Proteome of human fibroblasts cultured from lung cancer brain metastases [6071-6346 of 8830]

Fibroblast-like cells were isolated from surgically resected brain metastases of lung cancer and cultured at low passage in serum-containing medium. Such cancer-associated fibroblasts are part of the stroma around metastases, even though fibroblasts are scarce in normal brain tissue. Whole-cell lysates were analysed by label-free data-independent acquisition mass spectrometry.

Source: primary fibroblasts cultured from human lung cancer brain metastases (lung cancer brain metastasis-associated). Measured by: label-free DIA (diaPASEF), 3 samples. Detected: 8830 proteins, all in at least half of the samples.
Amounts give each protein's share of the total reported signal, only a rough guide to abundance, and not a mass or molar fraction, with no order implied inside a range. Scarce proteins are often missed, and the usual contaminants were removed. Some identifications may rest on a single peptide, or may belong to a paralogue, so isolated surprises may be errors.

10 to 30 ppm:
ABHD13 (Protein ABHD13) [Q7L211]
ADAM15 (Disintegrin and metalloproteinase domain-containing protein 15) [Q13444]
ADAMTS1 (A disintegrin and metalloproteinase with thrombospondin motifs 1) [Q9UHI8]
ADAMTS4 (A disintegrin and metalloproteinase with thrombospondin motifs 4) [O75173]
ADCY5 (Adenylate cyclase type 5) [O95622]
ADGRG1 (Adhesion G-protein coupled receptor G1) [Q9Y653]
AHDC1 (Transcription factor Gibbin) [Q5TGY3]
ANKRD10 (Ankyrin repeat domain-containing protein 10) [Q9NXR5]
ANKRD13B (Ankyrin repeat domain-containing protein 13B) [Q86YJ7]
ANKZF1 (tRNA endonuclease ANKZF1) [Q9H8Y5]
APAF1 (Apoptotic protease-activating factor 1) [O14727]
ARID1B (AT-rich interactive domain-containing protein 1B) [Q8NFD5]
ARL4C (ADP-ribosylation factor-like protein 4C) [P56559]
ATP11A (Phospholipid-transporting ATPase IH) [P98196]
AZI2 (5-azacytidine-induced protein 2) [Q9H6S1]
BAZ2A (Bromodomain adjacent to zinc finger domain protein 2A) [Q9UIF9]
BCL7B (B-cell CLL/lymphoma 7 protein family member B) [Q9BQE9]
C14orf119 (Uncharacterized protein C14orf119) [Q9NWQ9]
CALCRL (Calcitonin gene-related peptide type 1 receptor) [Q16602]
CAMK1D (Calcium/calmodulin-dependent protein kinase type 1D) [Q8IU85]
CASP8 (Caspase-8) [Q14790]
CCDC127 (Coiled-coil domain-containing protein 127) [Q96BQ5]
CCNDBP1 (Cyclin-D1-binding protein 1) [O95273]
CEP41 (Centrosomal protein of 41 kDa) [Q9BYV8]
CHLSN (Protein cholesin) [Q9BRJ6]
CLEC16A (Protein CLEC16A) [Q2KHT3]
CLSTN1 (Calsyntenin-1) [O94985]
CNNM4 (Metal transporter CNNM4) [Q6P4Q7]
CTU2 (Cytoplasmic tRNA 2-thiolation protein 2) [Q2VPK5]
CYB561 (Transmembrane ascorbate-dependent reductase CYB561) [P49447]
DALRD3 (DALR anticodon-binding domain-containing protein 3) [Q5D0E6]
DCAF13 (DDB1- and CUL4-associated factor 13) [Q9NV06]
DCTPP1 (dCTP pyrophosphatase 1) [Q9H773]
DHRSX (Polyprenol dehydrogenase) [Q8N5I4]
DIMT1 (Dimethyladenosine transferase) [Q9UNQ2]
DNAAF2 (Protein kintoun) [Q9NVR5]
DNASE1L1 (Deoxyribonuclease-1-like 1) [P49184]
DOLPP1 (Dolichyldiphosphatase 1) [Q86YN1]
DTD2 (D-aminoacyl-tRNA deacylase 2) [Q96FN9]
DVL3 (Segment polarity protein dishevelled homolog DVL-3) [Q92997]
DYNC2LI1 (Cytoplasmic dynein 2 light intermediate chain 1) [Q8TCX1]
ECD (Protein ecdysoneless homolog) [O95905]
EEIG1 (Early estrogen-induced gene 1 protein) [Q5T9C2]
EFNB2 (Ephrin-B2) [P52799]
EHMT2 (Histone-lysine N-methyltransferase EHMT2) [Q96KQ7]
ELP2 (Elongator complex protein 2) [Q6IA86]
ESS2 (Splicing factor ESS-2 homolog) [Q96DF8]
EXTL3 (Exostosin-like 3) [O43909]
FAM118A (Protein FAM118A) [Q9NWS6]
FBXO2 (F-box only protein 2) [Q9UK22]
FHIP1B (FHF complex subunit HOOK-interacting protein 1B) [Q8N612]
FRS2 (Fibroblast growth factor receptor substrate 2) [Q8WU20]
FUNDC1 (FUN14 domain-containing protein 1) [Q8IVP5]
FZD1 (Frizzled-1) [Q9UP38]
GLCE (D-glucuronyl C5-epimerase) [O94923]
GRAMD1A (Protein Aster-A) [Q96CP6]
GSDMB (Gasdermin-B) [Q8TAX9]
GTPBP10 (GTP-binding protein 10) [A4D1E9]
HAAO (3-hydroxyanthranilate 3,4-dioxygenase) [P46952]
HTRA3 (Serine protease HTRA3) [P83110]
IFRD2 (Interferon-related developmental regulator 2) [Q12894]
KANK1 (KN motif and ankyrin repeat domain-containing protein 1) [Q14678]
KATNA1 (Katanin p60 ATPase-containing subunit A1) [O75449]
LANCL3 (LanC-like protein 3) [Q6ZV70]
MAZ (Myc-associated zinc finger protein) [P56270]
MCFD2 (Multiple coagulation factor deficiency protein 2) [Q8NI22]
MED14 (Mediator of RNA polymerase II transcription subunit 14) [O60244]
MGAT4B (Alpha-1,3-mannosyl-glycoprotein 4-beta-N-acetylglucosaminyltransferase B) [Q9UQ53]
MMADHC (Cobalamin trafficking protein CblD) [Q9H3L0]
MMP11 (Stromelysin-3) [P24347]
MORC2 (ATPase MORC2) [Q9Y6X9]
MTG2 (Mitochondrial ribosome-associated GTPase 2) [Q9H4K7]
MTIF3 (Translation initiation factor IF-3, mitochondrial) [Q9H2K0]
MTRES1 (Mitochondrial transcription rescue factor 1) [Q9P0P8]
MTSS2 (Protein MTSS 2) [Q765P7]
MTURN (Maturin) [Q8N3F0]
NCOR1 (Nuclear receptor corepressor 1) [O75376]
NINJ1 (Ninjurin-1) [Q92982]
NUDT12 (NAD-capped RNA hydrolase NUDT12) [Q9BQG2]
OSBPL3 (Oxysterol-binding protein-related protein 3) [Q9H4L5]
PANX1 (Pannexin-1) [Q96RD7]
PAXBP1 (PAX3- and PAX7-binding protein 1) [Q9Y5B6]
PCNT (Pericentrin) [O95613]
PDRG1 (p53 and DNA damage-regulated protein 1) [Q9NUG6]
PHACTR4 (Phosphatase and actin regulator 4) [Q8IZ21]
PHKG2 (Phosphorylase b kinase gamma catalytic chain, liver/testis isoform) [P15735]
PITPNC1 (Cytoplasmic phosphatidylinositol transfer protein 1) [Q9UKF7]
PLAT (Tissue-type plasminogen activator) [P00750]
PLBD1 (Phospholipase B-like 1) [Q6P4A8]
POLR1B (DNA-directed RNA polymerase I subunit RPA2) [Q9H9Y6]
POLR1E (DNA-directed RNA polymerase I subunit RPA49) [Q9GZS1]
POLR3C (DNA-directed RNA polymerase III subunit RPC3) [Q9BUI4]
POMT1 (Protein O-mannosyl-transferase 1) [Q9Y6A1]
POP4 (Ribonuclease P protein subunit p29) [O95707]
PRADC1 (Protease-associated domain-containing protein 1) [Q9BSG0]
PRELP (Prolargin) [P51888]
PRKAR1B (cAMP-dependent protein kinase type I-beta regulatory subunit) [P31321]
PSEN2 (Presenilin-2) [P49810]
RALGPS2 (Ras-specific guanine nucleotide-releasing factor RalGPS2) [Q86X27]
RASSF2 (Ras association domain-containing protein 2) [P50749]
RASSF8 (Ras association domain-containing protein 8) [Q8NHQ8]
RCBTB2 (RCC1 and BTB domain-containing protein 2) [O95199]
RFK (Riboflavin kinase) [Q969G6]
RFLNB (Refilin-B) [Q8N5W9]
RHOJ (Rho-related GTP-binding protein RhoJ) [Q9H4E5]
RIOK2 (Serine/threonine-protein kinase RIO2) [Q9BVS4]
RNASEL (2-5A-dependent ribonuclease) [Q05823]
RNF121 (E3 ubiquitin ligase RNF121) [Q9H920]
RUNX1T1 (Protein CBFA2T1) [Q06455]
SAV1 (Protein salvador homolog 1) [Q9H4B6]
SEPTIN6 (Septin-6) [Q14141]
SFT2D3 (Vesicle transport protein SFT2C) [Q587I9]
SH3BP5L (SH3 domain-binding protein 5-like) [Q7L8J4]
SIK3 (Serine/threonine-protein kinase SIK3) [Q9Y2K2]
SLC25A29 (Mitochondrial basic amino acids transporter) [Q8N8R3]
SLC9A9 (Sodium/hydrogen exchanger 9) [Q8IVB4]
SLX9 (Ribosome biogenesis protein SLX9 homolog) [Q9NSI2]
SNUPN (Snurportin-1) [O95149]
SNX11 (Sorting nexin-11) [Q9Y5W9]
SNX24 (Sorting nexin-24) [Q9Y343]
SOWAHC (Ankyrin repeat domain-containing protein SOWAHC) [Q53LP3]
SPON2 (Spondin-2) [Q9BUD6]
TAMM41 (Phosphatidate cytidylyltransferase, mitochondrial) [Q96BW9]
TIMM17A (Mitochondrial import inner membrane translocase subunit Tim17-A) [Q99595]
TLE4 (Transducin-like enhancer protein 4) [Q04727]
TMEM106A (Transmembrane protein 106A) [Q96A25]
TMEM94 (Transmembrane protein 94) [Q12767]
TOMM40L (Mitochondrial import receptor subunit TOM40B) [Q969M1]
TRAF3 (TNF receptor-associated factor 3) [Q13114]
TTC17 (Tetratricopeptide repeat protein 17) [Q96AE7]
TTL (Tubulin--tyrosine ligase) [Q8NG68]
TUSC3 (Dolichyl-diphosphooligosaccharide--protein glycosyltransferase subunit TUSC3) [Q13454]
TXNDC11 (Thioredoxin domain-containing protein 11) [Q6PKC3]
UBL3 (Ubiquitin-like protein 3) [O95164]
UPP1 (Uridine phosphorylase 1) [Q16831]
USP20 (Ubiquitin carboxyl-terminal hydrolase 20) [Q9Y2K6]
VEZT (Vezatin) [Q9HBM0]
VHL (von Hippel-Lindau disease tumor suppressor) [P40337]
WDCP (WD repeat and coiled-coil-containing protein) [Q9H6R7]
WHR1 (Winged helix repair factor 1) [P49842]
WWOX (WW domain-containing oxidoreductase) [Q9NZC7]
ZMAT3 (Zinc finger matrin-type protein 3) [Q9HA38]

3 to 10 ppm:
ABCA13 (ATP-binding cassette sub-family A member 13) [Q86UQ4]
ADGRL2 (Adhesion G protein-coupled receptor L2) [O95490]
ADH1B (All-trans-retinol dehydrogenase [NAD(+)] ADH1B) [P00325]
AIRIM (AFG2-interacting ribosome maturation factor) [Q9NX04]
ALDH3B1 (Aldehyde dehydrogenase family 3 member B1) [P43353]
ALG14 (UDP-N-acetylglucosamine transferase subunit ALG14) [Q96F25]
ALKBH4 (Alpha-ketoglutarate-dependent dioxygenase alkB homolog 4) [Q9NXW9]
ANKS3 (Ankyrin repeat and SAM domain-containing protein 3) [Q6ZW76]
AP5M1 (AP-5 complex subunit mu-1) [Q9H0R1]
APOBEC3F (DNA dC->dU-editing enzyme APOBEC-3F) [Q8IUX4]
ARHGAP23 (Rho GTPase-activating protein 23) [Q9P227]
B4GALT4 (Beta-1,4-galactosyltransferase 4) [O60513]
B4GAT1 (Beta-1,4-glucuronyltransferase 1) [O43505]
BBS4 (BBSome complex member BBS4) [Q96RK4]
BBS9 (Protein PTHB1) [Q3SYG4]
BET1L (BET1-like protein) [Q9NYM9]
BMPR1A (Bone morphogenetic protein receptor type-1A) [P36894]
C1R (Complement C1r subcomponent) [P00736]
C1S (Complement C1s subcomponent) [P09871]
C9orf78 (Splicing factor C9orf78) [Q9NZ63]
CAAP1 (Caspase activity and apoptosis inhibitor 1) [Q9H8G2]
CADPS (Calcium-dependent secretion activator 1) [Q9ULU8]
CASP10 (Caspase-10) [Q92851]
CBLB (E3 ubiquitin-protein ligase CBL-B) [Q13191]
CCDC12 (Coiled-coil domain-containing protein 12) [Q8WUD4]
CD320 (CD320 antigen) [Q9NPF0]
CHST12 (Carbohydrate sulfotransferase 12) [Q9NRB3]
CNOT4 (CCR4-NOT transcription complex subunit 4) [O95628]
COQ10B (Coenzyme Q-binding protein COQ10 homolog B, mitochondrial) [Q9H8M1]
CPVL (Probable serine carboxypeptidase CPVL) [Q9H3G5]
DENND6A (Protein DENND6A) [Q8IWF6]
DFFB (DNA fragmentation factor subunit beta) [O76075]
DNAAF10 (Dynein axonemal assembly factor 10) [Q96MX6]
DNAJC17 (DnaJ homolog subfamily C member 17) [Q9NVM6]
DNLZ (DNL-type zinc finger protein) [Q5SXM8]
DPY30 (Protein dpy-30 homolog) [Q9C005]
DUSP12 (Dual specificity protein phosphatase 12) [Q9UNI6]
ELP4 (Elongator complex protein 4) [Q96EB1]
ELP6 (Elongator complex protein 6) [Q0PNE2]
FAM171A1 (Protein FAM171A1) [Q5VUB5]
FAM32A (Protein FAM32A) [Q9Y421]
FAR2 (Fatty acyl-CoA reductase 2) [Q96K12]
FBXO45 (F-box/SPRY domain-containing protein 1) [P0C2W1]
FCHSD2 (F-BAR and double SH3 domains protein 2) [O94868]
FGF1 (Fibroblast growth factor 1) [P05230]
FOXC1 (Forkhead box protein C1) [Q12948]
FSIP2 (Fibrous sheath-interacting protein 2) [Q5CZC0]
FST (Follistatin) [P19883]
GCFC2 (Intron Large complex component GCFC2) [P16383]
GLUD2 (Glutamate dehydrogenase 2, mitochondrial) [P49448]
HCFC2 (Host cell factor 2) [Q9Y5Z7]
HDAC8 (Histone deacetylase 8) [Q9BY41]
IFT52 (Intraflagellar transport protein 52 homolog) [Q9Y366]
IFT70A (Intraflagellar transport protein 70A) [Q86WT1]
IGFBP5 (Insulin-like growth factor-binding protein 5) [P24593]
INTS7 (Integrator complex subunit 7) [Q9NVH2]
JMJD6 (Bifunctional arginine demethylase and lysyl-hydroxylase JMJD6) [Q6NYC1]
JOSD1 (Josephin-1) [Q15040]
KCNAB2 (Voltage-gated potassium channel subunit beta-2) [Q13303]
LACC1 (Purine nucleoside phosphorylase LACC1) [Q8IV20]
LIG4 (DNA ligase 4) [P49917]
LPIN2 (Phosphatidate phosphatase LPIN2) [Q92539]
LY96 (Lymphocyte antigen 96) [Q9Y6Y9]
LYRM4 (LYR motif-containing protein 4) [Q9HD34]
LZTS2 (Leucine zipper putative tumor suppressor 2) [Q9BRK4]
MACIR (Macrophage immunometabolism regulator) [Q96GV9]
MAP3K3 (Mitogen-activated protein kinase kinase kinase 3) [Q99759]
MAST2 (Microtubule-associated serine/threonine-protein kinase 2) [Q6P0Q8]
MB21D2 (Nucleotidyltransferase MB21D2) [Q8IYB1]
MBD1 (Methyl-CpG-binding domain protein 1) [Q9UIS9]
MBTPS2 (Membrane-bound transcription factor site-2 protease) [O43462]
MED17 (Mediator of RNA polymerase II transcription subunit 17) [Q9NVC6]
METTL1 (tRNA (guanine-N(7)-)-methyltransferase) [Q9UBP6]
MIGA2 (Mitoguardin 2) [Q7L4E1]
MKRN1 (E3 ubiquitin-protein ligase makorin-1) [Q9UHC7]
MOCS3 (Adenylyltransferase and sulfurtransferase MOCS3) [O95396]
MRFAP1 (MORF4 family-associated protein 1) [Q9Y605]
MUSK (Muscle, skeletal receptor tyrosine-protein kinase) [O15146]
NDUFC1 (NADH dehydrogenase [ubiquinone] 1 subunit C1, mitochondrial) [O43677]
NFATC2IP (NFATC2-interacting protein) [Q8NCF5]
NFX1 (Transcriptional repressor NF-X1) [Q12986]
NHSL3 (NHS-like protein 3) [Q9P206]
NOMO1 (BOS complex subunit NOMO1) [Q15155]
PACS2 (Phosphofurin acidic cluster sorting protein 2) [Q86VP3]
PAM16 (Mitochondrial import inner membrane translocase subunit TIM16) [Q9Y3D7]
PCDHGA12 (Protocadherin gamma-A12) [O60330]
PDPN (Podoplanin) [Q86YL7]
PIGN (GPI ethanolamine phosphate transferase 1) [O95427]
PIGX (GPI alpha-1,4-mannosyltransferase I, stabilizing subunit) [Q8TBF5]
PLA2G4C (Cytosolic phospholipase A2 gamma) [Q9UP65]
PLAAT3 (Phospholipase A and acyltransferase 3) [P53816]
PTS (6-pyruvoyl tetrahydrobiopterin synthase) [Q03393]
PXMP2 (Peroxisomal membrane protein 2) [Q9NR77]
RAB3D (Ras-related protein Rab-3D) [O95716]
RBM15B (Putative RNA-binding protein 15B) [Q8NDT2]
RCCD1 (RCC1 domain-containing protein 1) [A6NED2]
RIOK1 (Serine/threonine-protein kinase RIO1) [Q9BRS2]
RIPK2 (Receptor-interacting serine/threonine-protein kinase 2) [O43353]
RNASET2 (Ribonuclease T2) [O00584]
ROBO2 (Roundabout homolog 2) [Q9HCK4]
ROMO1 (Reactive oxygen species modulator 1) [P60602]
RSPRY1 (RING finger and SPRY domain-containing protein 1) [Q96DX4]
RWDD2B (RWD domain-containing protein 2B) [P57060]
SEL1L3 (Protein sel-1 homolog 3) [Q68CR1]
SEPSECS (O-phosphoseryl-tRNA(Sec) selenium transferase) [Q9HD40]
SFN (14-3-3 protein sigma) [P31947]
SLC29A3 (Equilibrative nucleoside transporter 3) [Q9BZD2]
SLU7 (Pre-mRNA-splicing factor SLU7) [O95391]
SMDT1 (Essential MCU regulator, mitochondrial) [Q9H4I9]
SNAP47 (Synaptosomal-associated protein 47) [Q5SQN1]
SRD5A3 (Polyprenal reductase) [Q9H8P0]
STAMBPL1 (AMSH-like protease) [Q96FJ0]
STRBP (Spermatid perinuclear RNA-binding protein) [Q96SI9]
STXBP4 (Syntaxin-binding protein 4) [Q6ZWJ1]
SUPT4H1 (Transcription elongation factor SPT4) [P63272]
TBX18 (T-box transcription factor TBX18) [O95935]
TMCO4 (Transmembrane and coiled-coil domain-containing protein 4) [Q5TGY1]
TMEM184B (Transmembrane protein 184B) [Q9Y519]
TMEM267 (Transmembrane protein 267) [Q0VDI3]
TMEM62 (Transmembrane protein 62) [Q0P6H9]
TRIM67 (Tripartite motif-containing protein 67) [Q6ZTA4]
TTC8 (Tetratricopeptide repeat protein 8) [Q8TAM2]
TTI2 (TELO2-interacting protein 2) [Q6NXR4]
TXLNG (Gamma-taxilin) [Q9NUQ3]
UBASH3A (Ubiquitin-associated and SH3 domain-containing protein A) [P57075]
UBB/UBC (Polyubiquitin-B) [P0CG47]
UPRT (Uracil phosphoribosyltransferase homolog) [Q96BW1]
VCAM1 (Vascular cell adhesion protein 1) [P19320]
VPS54 (Vacuolar protein sorting-associated protein 54) [Q9P1Q0]
WBP4 (WW domain-binding protein 4) [O75554]
WDR55 (WD repeat-containing protein 55) [Q9H6Y2]
YPEL5 (Protein yippee-like 5) [P62699]
ZNF346 (Zinc finger protein 346) [Q9UL40]
ZNHIT3 (Zinc finger HIT domain-containing protein 3) [Q15649]